Title: cpvl.L – LOC100127263 protein, Xenopus laevis [A8WH57]

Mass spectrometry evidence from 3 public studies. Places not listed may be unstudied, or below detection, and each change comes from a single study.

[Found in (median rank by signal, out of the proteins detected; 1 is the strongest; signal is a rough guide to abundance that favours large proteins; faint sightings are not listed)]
animal cap blastomeres; #320 of 740 (1 study)
oocytes; #870 of 5100 (1 study)

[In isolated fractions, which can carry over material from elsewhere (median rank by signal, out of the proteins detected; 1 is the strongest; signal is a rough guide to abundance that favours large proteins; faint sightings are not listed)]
D11 blastomere, aspirated subcellular portion; #290 of 1200 (1 study)